**Arabidopsis thaliana NPF5.16 (Protein NRT1/ PTR FAMILY 5.16)**

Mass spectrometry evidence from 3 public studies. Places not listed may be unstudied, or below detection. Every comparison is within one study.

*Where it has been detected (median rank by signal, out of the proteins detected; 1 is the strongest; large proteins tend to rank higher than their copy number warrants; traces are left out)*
* root | no. 1600 of 7600 (3 studies, 1400 to 2200)
* shoot | no. 3100 of 6100 (2 studies, 3000 to 3100)

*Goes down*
* roots of 11-day-old Arabidopsis thaliana seedlings | 10 mM KNO3 vs 1 mM KNO3, in anac mutant | 1.5x (n=3)